Title: Rattus norvegicus Gnmt (Glycine N-methyltransferase)

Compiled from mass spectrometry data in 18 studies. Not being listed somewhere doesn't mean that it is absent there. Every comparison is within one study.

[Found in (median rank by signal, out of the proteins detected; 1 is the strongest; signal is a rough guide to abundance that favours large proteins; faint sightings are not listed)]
primary hepatocytes [rank 73 of 2200 (1 study)]
liver [rank 210 of 2900 (12 studies, middle half 170 to 280)]
kidney [rank 1700 of 5100 (5 studies, 1000 to 4300)]
kidney tubules [rank 4000 of 5900 (1 study)]
neurointermediate lobe of pituitary [rank 5000 of 7800 (1 study)]

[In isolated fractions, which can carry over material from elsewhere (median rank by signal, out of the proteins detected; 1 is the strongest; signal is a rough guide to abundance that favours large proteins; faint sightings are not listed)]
primary hepatocytes, culture medium [rank 44 of 720 (1 study)]
liver, microsomes [rank 580 of 5400 (1 study)]

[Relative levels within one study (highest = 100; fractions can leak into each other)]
liver 100, kidney 4, lung 1
kidney 100, lung 7

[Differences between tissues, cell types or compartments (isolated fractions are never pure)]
Rattus norvegicus; brain vs liver: quantified only in liver (n=3)
Rattus norvegicus; kidney vs lung: 6.7x higher (n=8, technical repeats)
Rattus norvegicus; kidney vs liver: 13x lower (n=3)
Rattus norvegicus; liver vs brain: quantified only in liver (n=8, technical repeats)
Rattus norvegicus; lung vs kidney: 11x lower (n=4)
Rattus norvegicus; testis vs liver, both fresh frozen: 24x lower (n=4)